**Homo sapiens ATOH1 – Transcription factor ATOH1 [Q92858]**

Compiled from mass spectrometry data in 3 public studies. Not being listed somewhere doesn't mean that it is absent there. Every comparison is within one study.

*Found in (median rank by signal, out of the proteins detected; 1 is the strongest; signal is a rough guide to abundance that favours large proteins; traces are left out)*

- Merkel cell carcinoma xenograft tumor (Homo sapiens with Mus musculus) | #2700 of 11000 (1 study)
- medulloblastoma | #3300 of 7200 (1 study)
- COR-L24 cells | #4600 of 8500 (1 study)